**Proteome of single fresh, unfixed human MDA cancer cells (rows 1–561 of 1683)**

Single cells of a human MDA cancer cell line were isolated alive without any fixation and analysed individually by low-input data-independent acquisition mass spectrometry. They serve as the unfixed reference in a study testing whether chemically fixed cells keep their proteome for single-cell analysis.

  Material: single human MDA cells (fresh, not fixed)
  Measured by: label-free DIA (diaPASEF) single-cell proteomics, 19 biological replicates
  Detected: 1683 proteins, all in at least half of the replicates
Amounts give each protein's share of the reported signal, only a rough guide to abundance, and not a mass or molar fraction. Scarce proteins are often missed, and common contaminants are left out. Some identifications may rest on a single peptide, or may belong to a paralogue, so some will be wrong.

Gene,Amount (%),Detected in
H2AC11/H2AC7/H2AC12/…,2.3,19/19
RAN,1.5,19/19
H4C1,1.4,19/19
GAPDH,1.3,19/19
PRDX1,1.2,19/19
HSP90AB1,1.2,19/19
CFL1,0.95,19/19
ACTG1,0.88,19/19
H3C1/H3-4/H3C15,0.87,19/19
EEF1A1,0.79,19/19
OLA1,0.7,19/19
EEF2,0.64,19/19
EFTUD2,0.55,19/19
NPM1,0.52,19/19
HSPA1A/HSPA1B,0.51,19/19
TUBB4B,0.5,19/19
ANXA2,0.49,19/19
PKM,0.44,19/19
RPS27A,0.43,19/19
TUBA1B/TUBA1C,0.43,19/19
HSPA8,0.42,19/19
PPIB,0.42,19/19
H1-4,0.41,19/19
HSPE1,0.37,19/19
STIP1,0.36,19/19
LDHB,0.36,19/19
SRSF2,0.35,18/19
RCC1,0.34,19/19
ENO1,0.34,19/19
HNRNPA2B1,0.33,19/19
RPS15A,0.33,19/19
PTMA,0.32,19/19
FABP5,0.32,19/19
DSP,0.32,19/19
PPIA,0.31,19/19
TUBB2A,0.3,19/19
KRT7,0.3,16/19
APEX1,0.29,19/19
RPS8,0.29,19/19
SRSF1,0.28,19/19
YWHAB,0.28,19/19
SNRPD3,0.28,19/19
H2BC12/H2BC12L,0.28,19/19
PFN1,0.27,19/19
DNAJC8,0.27,19/19
RPS6,0.27,19/19
NME2,0.26,19/19
ST13,0.26,19/19
LDHA,0.26,19/19
HSPD1,0.26,19/19
SNRPD2,0.25,19/19
SUB1,0.25,19/19
RACK1,0.25,19/19
ARPC4,0.24,19/19
NCOA5,0.24,17/19
AZGP1,0.24,19/19
TARS1,0.24,19/19
HSPA9,0.24,19/19
MUCL1,0.24,16/19
RPS9,0.23,19/19
HSPA2,0.23,19/19
IAH1,0.22,11/19
ALDOA,0.22,19/19
HDGF,0.21,19/19
RPL6,0.21,19/19
EEF1G,0.21,19/19
EIF4A1,0.21,19/19
MIF,0.21,17/19
RPS3,0.21,19/19
CORO1C,0.2,19/19
HSP90AA4P,0.2,12/19
PABPC1,0.2,19/19
HSP90AA1,0.2,19/19
APOD,0.2,19/19
PRDX2,0.2,19/19
RPS25,0.2,19/19
RPL26L1,0.2,19/19
RPL27A,0.2,19/19
HNRNPC,0.19,19/19
AHNAK,0.19,19/19
RPLP2,0.19,19/19
SRSF3,0.19,19/19
EEF1D,0.19,19/19
RPS14,0.18,19/19
TUBB,0.18,19/19
HNRNPU,0.18,19/19
RPL4,0.18,19/19
CAP1,0.18,19/19
RPS2,0.17,19/19
PRDX6,0.17,19/19
RPL7,0.17,19/19
CCT8,0.17,19/19
SET,0.17,19/19
MDH2,0.17,19/19
RPS16,0.17,19/19
DDX39B,0.17,19/19
RPL8,0.17,19/19
RPS18,0.17,19/19
RPL27,0.17,19/19
UTP14C,0.17,14/19
TXN,0.17,19/19
PDIA3,0.17,19/19
SRSF6,0.16,19/19
HARS1,0.16,19/19
MAPRE1,0.16,19/19
RPS7,0.16,19/19
CORO1B,0.16,19/19
RPL13,0.16,19/19
FKBP4,0.16,19/19
FSCN1,0.16,19/19
NUDC,0.15,19/19
ABCE1,0.15,19/19
EZR,0.15,19/19
RPL12,0.15,19/19
TUFM,0.15,19/19
DHX15,0.15,19/19
ETF1,0.15,19/19
LYZ,0.15,18/19
RPS28,0.15,19/19
RPS3A,0.15,19/19
KPNA2,0.15,19/19
SNRPB,0.15,19/19
SHMT2,0.14,19/19
KATNAL2,0.14,17/19
NCL,0.14,19/19
SRSF7,0.14,19/19
API5,0.14,19/19
RPS13,0.14,19/19
H2BC21,0.14,19/19
MYL6,0.14,16/19
RPL31,0.14,19/19
AK2,0.14,19/19
PDAP1,0.14,19/19
RPL35,0.14,19/19
EEF1B2,0.14,19/19
SSRP1,0.13,19/19
SNRPGP15/SNRPG,0.13,15/19
HSPB1,0.13,19/19
RBM8A,0.13,19/19
UAP1L1,0.13,19/19
HMGA1,0.13,19/19
EIF5A,0.13,19/19
ANXA5,0.13,19/19
LGALS7,0.13,19/19
RPS26,0.13,19/19
SLC25A5,0.13,19/19
RPL19,0.13,17/19
YBX1,0.13,19/19
NONO,0.13,19/19
S100A9,0.13,19/19
H1-3,0.12,16/19
ATP5F1A,0.12,19/19
HNRNPD,0.12,19/19
HNRNPDL,0.12,19/19
TKT,0.12,19/19
S100A6,0.12,15/19
RPL23,0.12,19/19
NARS1,0.12,19/19
SARS1,0.12,19/19
RPL23A,0.12,19/19
RPL18,0.12,19/19
EIF4B,0.12,19/19
ARG1,0.12,19/19
RPL34,0.12,18/19
TNF,0.12,14/19
RPL3,0.11,19/19
FUS,0.11,19/19
SCGB1D2,0.11,18/19
CALM1/CALM2/CALM3,0.11,19/19
HSPA5,0.11,19/19
YWHAE,0.11,19/19
RPSA,0.11,19/19
SMR3B,0.11,17/19
RPL10A,0.11,19/19
YARS1,0.11,19/19
HAS1,0.11,17/19
RPL11,0.11,18/19
EWSR1,0.11,19/19
UBE2R2,0.11,13/19
SARNP,0.11,19/19
LSM3,0.11,19/19
SNRPD1,0.11,19/19
HMGB1,0.11,19/19
RPS19,0.11,19/19
MCM3,0.11,19/19
RANBP1,0.11,19/19
RPL15,0.11,19/19
MAGOHB,0.11,18/19
JUP,0.11,19/19
RPL24,0.11,19/19
PSMA4,0.11,18/19
EIF4H,0.1,19/19
RPL7A,0.1,19/19
XRCC6,0.1,19/19
RAB1B,0.1,19/19
HNRNPH1,0.1,19/19
RPS10,0.1,19/19
TCEA1,0.1,19/19
MTHFD1,0.1,19/19
BZW2,0.1,19/19
ATP5F1B,0.099,19/19
ETFB,0.098,19/19
NUCKS1,0.098,19/19
CYCS,0.097,19/19
CBX3,0.097,19/19
EIF1AY/EIF1AX,0.096,19/19
TMA7,0.096,19/19
EDF1,0.096,19/19
RPS11,0.095,19/19
PSME1,0.095,19/19
PCBP2,0.093,19/19
HNRNPA1,0.093,19/19
HMGB2,0.093,19/19
SH3GL1,0.093,18/19
ANP32A,0.092,16/19
JCHAIN,0.092,17/19
LSM7,0.091,17/19
CAST,0.091,19/19
SUPT16H,0.091,19/19
UPP1,0.09,19/19
RPL5,0.09,19/19
XRCC5,0.09,19/19
FAU,0.09,19/19
NACA,0.089,19/19
GARS1,0.089,19/19
BUB3,0.089,19/19
RCC2,0.088,19/19
DDX3X,0.088,19/19
MAGOH,0.088,18/19
GPI,0.088,19/19
PSMC1,0.087,19/19
H1-2,0.087,17/19
PEBP1,0.087,19/19
SEPTIN11,0.087,19/19
GSPT1,0.087,19/19
ATIC,0.086,19/19
RPS4X,0.086,19/19
PDIA4,0.086,19/19
IMP4,0.086,16/19
CCT2,0.086,19/19
RUVBL1,0.086,19/19
GNB2,0.085,18/19
ACTR3,0.085,19/19
RAP1B,0.085,19/19
VCP,0.085,19/19
PAICS,0.085,19/19
PCNA,0.084,19/19
RPL17,0.084,19/19
DEK,0.084,19/19
PLPBP,0.084,19/19
PRKDC,0.084,19/19
HSP90B1,0.083,19/19
NME1,0.083,19/19
PGK1,0.082,19/19
MAPK1,0.082,19/19
LSM6,0.082,19/19
DDX17,0.082,19/19
CPNE3,0.081,19/19
RPS23,0.081,19/19
RPLP0,0.081,19/19
U2SURP,0.081,18/19
PGD,0.081,19/19
RAB11A,0.081,18/19
HNRNPH3,0.08,18/19
UAP1,0.08,19/19
EIF2S1,0.08,19/19
CHORDC1,0.079,19/19
SSBP1,0.079,19/19
USP14,0.079,18/19
CCT3,0.079,19/19
AHSA1,0.077,19/19
GNPDA1,0.077,19/19
PHB1,0.077,19/19
DNAJB1,0.077,19/19
UBE2V1,0.077,17/19
RAB7A,0.077,19/19
TCP1,0.077,19/19
CARS1,0.076,19/19
TPM3,0.076,19/19
ACADM,0.076,19/19
KRT19,0.076,12/19
RPL29,0.076,18/19
EIF3E,0.076,19/19
SERPINA12,0.076,17/19
ACP1,0.075,18/19
RPL36,0.075,19/19
PSMB1,0.075,18/19
LSM8,0.075,19/19
CHMP4B,0.075,19/19
PCBP1,0.075,19/19
PSMA1,0.074,19/19
PPIF,0.074,19/19
AK1,0.073,19/19
RPS24,0.073,19/19
GRPEL1,0.073,19/19
FASN,0.073,19/19
HSPA6,0.073,10/19
SNRPE,0.073,18/19
HINT1,0.072,19/19
CTSD,0.072,19/19
DARS1,0.072,19/19
CCT7,0.071,19/19
CTTN,0.071,19/19
STMN1,0.071,19/19
SBDS,0.07,19/19
RPL30,0.07,19/19
GDI2,0.07,19/19
FKBP1A,0.07,16/19
ACTR2,0.07,19/19
PPP1CA,0.069,19/19
EIF6,0.069,18/19
ARPC3,0.069,19/19
TUBA4A,0.069,19/19
CS,0.069,19/19
IARS1,0.068,19/19
DDX1,0.068,19/19
SERPINH1,0.068,19/19
GOT2,0.068,19/19
NQO1,0.068,19/19
RTN4,0.068,19/19
ASNS,0.068,19/19
RPS5,0.068,19/19
MCM6,0.067,19/19
ANXA1,0.067,19/19
AHCY,0.067,19/19
RPS12,0.067,19/19
SURF4,0.066,17/19
SART3,0.066,19/19
MCM5,0.066,19/19
S100A11,0.066,19/19
UBE2N,0.066,19/19
PSMA7,0.066,19/19
RPS20,0.066,19/19
ARPC2,0.066,19/19
VDAC2,0.066,19/19
DNAJB4,0.065,13/19
CCT4,0.065,19/19
YWHAZ,0.065,19/19
CDC37,0.065,19/19
LSM4,0.065,18/19
PDIA6,0.065,19/19
GSTO1,0.065,19/19
RUVBL2,0.065,19/19
GMPS,0.064,19/19
CCT6A,0.064,19/19
NUDCD1,0.064,19/19
RPL22L1,0.064,19/19
PPP2R1A,0.064,19/19
PRMT1,0.064,19/19
RAC1,0.064,19/19
MCM4,0.064,19/19
EIF5,0.064,19/19
SUMO2,0.064,16/19
CPSF6,0.063,19/19
DLST,0.063,19/19
EIF4G1,0.063,19/19
PRMT5,0.063,19/19
GNAI2,0.063,18/19
PLEC,0.062,19/19
CLIC1,0.062,19/19
ACTR3B,0.062,19/19
FUBP1,0.062,19/19
LARS1,0.062,19/19
TIMM13,0.062,19/19
TCOF1,0.062,19/19
PPID,0.061,19/19
CLTC,0.061,19/19
TPR,0.061,19/19
FLNA,0.061,19/19
ARHGDIA,0.061,19/19
SYNCRIP,0.061,19/19
DNM1L,0.061,18/19
VAT1,0.061,19/19
PSMB6,0.061,16/19
ELAC2,0.06,19/19
DDX5,0.06,19/19
UBLCP1,0.06,18/19
MCM7,0.06,19/19
BZW1,0.06,17/19
PSMD13,0.059,19/19
ATP5MG,0.059,18/19
SF3B1,0.059,19/19
TRIM28,0.058,19/19
PPA1,0.058,19/19
TPI1,0.058,19/19
HADHB,0.058,19/19
ZYX,0.058,19/19
TPD52L2,0.058,19/19
CUTC,0.058,15/19
UBXN1,0.058,19/19
SEPTIN9,0.057,19/19
ACAT1,0.057,19/19
ARPC5L,0.057,19/19
PRH1,0.057,19/19
FBL,0.057,19/19
DNM2,0.057,19/19
KARS1,0.057,19/19
KHSRP,0.057,19/19
PDCD10,0.056,18/19
COTL1,0.056,18/19
CDK1,0.056,19/19
MDH1,0.056,19/19
FAM136A,0.056,17/19
WDR1,0.056,19/19
RPL13A,0.056,18/19
HNRNPK,0.056,19/19
SRM,0.056,19/19
VRK1,0.056,19/19
UBE2L3,0.056,19/19
PHB2,0.056,19/19
RBM12,0.056,19/19
HNRNPL,0.055,19/19
RPL32,0.055,19/19
SNRNP70,0.055,19/19
EIF4A3,0.055,19/19
SRSF9,0.055,19/19
GFPT2,0.055,16/19
HDAC1,0.055,19/19
RPL35A,0.055,19/19
PHGDH,0.055,19/19
HNRNPM,0.055,19/19
ZNF207,0.055,19/19
SNRPA1,0.055,19/19
GNL1,0.055,19/19
MRRF,0.055,19/19
SF3B3,0.055,19/19
BANF1,0.055,18/19
GLRX3,0.054,19/19
TRIR,0.054,18/19
AMY1B/AMY1C/AMY1A,0.054,19/19
PSMA5,0.054,19/19
SSB,0.054,19/19
UBTF,0.053,14/19
PNP,0.053,19/19
PAFAH1B3,0.053,19/19
ILF2,0.053,19/19
DLD,0.053,19/19
DECR1,0.053,19/19
ESD,0.053,17/19
FDXR,0.053,19/19
SLC25A3,0.052,19/19
COX4I1,0.052,19/19
NMT1,0.052,19/19
H2AC21,0.052,19/19
SFN,0.052,18/19
ZRANB2,0.052,16/19
KIF5B,0.052,19/19
SORD,0.052,19/19
RTF1,0.052,19/19
MAP1LC3B2/MAP1LC3B,0.052,16/19
NAA50,0.052,19/19
RPL28,0.052,19/19
ABCF2,0.052,19/19
NAA15,0.052,19/19
NAMPT,0.052,19/19
EIF3H,0.052,19/19
CMC1,0.051,15/19
FLNB,0.051,19/19
PSMC5,0.051,19/19
CRAT,0.051,19/19
MYH9,0.051,19/19
POF1B,0.051,15/19
DTYMK,0.051,18/19
PFKL,0.05,18/19
PHF5A,0.05,15/19
PRDX3,0.05,19/19
KHDRBS1,0.05,19/19
TALDO1,0.05,18/19
DDX19A,0.05,19/19
PSMD3,0.05,19/19
APRT,0.05,18/19
NHERF1,0.049,19/19
ACLY,0.049,19/19
ERP29,0.049,19/19
H2AZ1/H2AZ2,0.049,19/19
DDB1,0.049,19/19
EFHD2,0.049,19/19
CAT,0.049,17/19
CSNK2B,0.049,19/19
COX5B,0.049,18/19
RPL14,0.048,19/19
MANF,0.048,19/19
BLMH,0.048,19/19
YWHAG,0.048,19/19
HMGB3,0.048,19/19
PSMC3,0.048,19/19
RPL22,0.048,18/19
SRRT,0.048,19/19
DBN1,0.048,18/19
RPL21,0.048,19/19
MACROH2A2,0.048,11/19
EPRS1,0.048,19/19
FKBP3,0.047,18/19
PABPC4,0.047,19/19
TRA2A,0.047,19/19
PSMB2,0.047,19/19
CAND1,0.047,19/19
EIF2S2,0.047,19/19
PTBP1,0.047,19/19
SRI,0.047,18/19
MTAP,0.047,19/19
RAB35,0.046,17/19
RAD23B,0.046,19/19
PFDN1,0.046,17/19
MAT2A,0.046,19/19
SNRPA,0.046,17/19
RAB5C,0.046,19/19
CSNK2A1,0.046,19/19
ACOT7,0.046,19/19
WDR77,0.046,18/19
FEN1,0.046,18/19
PTGES3,0.046,11/19
CMPK1,0.046,18/19
PSMC2,0.046,19/19
TCERG1,0.046,18/19
S100A13,0.045,17/19
VPS4B,0.045,19/19
PSMC6,0.045,19/19
RBX1,0.045,19/19
TXNDC17,0.045,19/19
EXOSC2,0.045,19/19
LGALS1,0.045,18/19
CCDC124,0.045,18/19
FNTB,0.045,12/19
SFPQ,0.045,19/19
GTPBP4,0.045,19/19
DUT,0.045,19/19
BSG,0.045,19/19
RTCB,0.045,19/19
SF3B2,0.045,19/19
PPM1G,0.045,19/19
ANP32B,0.044,19/19
GSTP1,0.044,19/19
EIF3D,0.044,19/19
RPS29,0.044,15/19
RPL38,0.044,19/19
RNMT,0.044,18/19
GRSF1,0.044,18/19
RBBP4,0.044,19/19
IMPDH2,0.044,19/19
NAA25,0.043,18/19
NAP1L1,0.043,19/19
COX7A2,0.043,15/19
TRAP1,0.043,19/19
DBI,0.043,18/19
PAK2,0.043,19/19
PKP1,0.043,16/19
USP7,0.043,19/19
CBR1,0.042,19/19
ARF3/ARF1,0.042,19/19
DDX21,0.042,19/19
ALDH2,0.042,16/19
SF1,0.042,19/19
CTBP1,0.042,15/19
PSMD2,0.042,19/19
DDOST,0.042,18/19
PYGL,0.042,19/19
DDB2,0.042,17/19
RPL9,0.042,19/19
UBE2M,0.041,16/19
ARPC1B,0.041,19/19

Core histones, Ran, GAPDH, peroxiredoxin-1, HSP90 and cofilin rank highest, as expected for abundant housekeeping proteins of a dividing cell. Keratin 7 and desmoplakin indicate epithelial features.